== Tulp3 (Tubby-like protein), Rattus norvegicus ==

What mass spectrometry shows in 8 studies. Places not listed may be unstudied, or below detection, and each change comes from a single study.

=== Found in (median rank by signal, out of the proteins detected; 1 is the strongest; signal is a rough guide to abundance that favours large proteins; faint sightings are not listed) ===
- heart  #2000 of 5500 (2 studies, 810 to 3100)
- astrocytes  #1900 of 3700 (1 study)
- bone marrow mesenchymal stromal cells  #3100 of 7300 (1 study)
- glomerulus  #4200 of 6200 (1 study)
- neurointermediate lobe of pituitary  #5300 of 7800 (1 study)
- INS-1E cells  #6800 of 10000 (1 study)

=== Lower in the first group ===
- lung tissue of rats | 3 h after oleic acid vs before treatment | 1.6-fold (n=3)

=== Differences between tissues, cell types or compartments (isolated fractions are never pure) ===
- Rattus norvegicus INS-1E cells | cytoplasm vs total lysate | 2.7-fold higher (n=3)